Title: Entpd4 (Ectonucleoside triphosphate diphosphohydrolase 4), Rattus norvegicus [A0A0G2JX61]

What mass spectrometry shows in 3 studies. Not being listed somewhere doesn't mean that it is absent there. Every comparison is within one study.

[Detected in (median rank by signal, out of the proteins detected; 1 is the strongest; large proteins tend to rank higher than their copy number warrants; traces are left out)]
- neurointermediate lobe of pituitary [#4800 of 7800 (1 study)]

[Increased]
- membrane-enriched fraction of rat L6 myoblast cell line differentiated into myotubes | 1 day of differentiation vs undifferentiated myoblasts | 1.7x (n=3)
- membrane-enriched fraction of rat L6 myoblast cell line differentiated into myotubes | 3 days of differentiation vs undifferentiated myoblasts | 1.9x (n=3)
- membrane-enriched fraction of rat L6 myoblast cell line differentiated into myotubes | 7-day myotubes vs undifferentiated myoblasts | 1.6x (n=3)

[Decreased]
- rat INS-1E insulinoma cells | thapsigargin 200 nM (16 h) vs untreated | 1.5x (n=2)
- rat INS-1E insulinoma cells | thapsigargin 200 nM (24 h) vs untreated | 1.8x (n=2)